Triticum aestivum CAMPLR22A2D_LOCUS2741 (40S ribosomal protein S8) [A0A1D5UKZ4]

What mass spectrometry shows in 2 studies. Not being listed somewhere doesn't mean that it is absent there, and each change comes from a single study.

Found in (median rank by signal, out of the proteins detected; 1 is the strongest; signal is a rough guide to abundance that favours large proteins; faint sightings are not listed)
- root: no. 58 of 6100 (1 study)
- sourdough (microbial community with Triticum aestivum): no. 130 of 2500 (1 study)
- wheat flour: no. 130 of 1900 (1 study)
- sourdough bread (microbial community with Triticum aestivum): no. 150 of 1800 (1 study)
- yeast bread (Triticum aestivum with Saccharomyces cerevisiae): no. 140 of 1400 (1 study)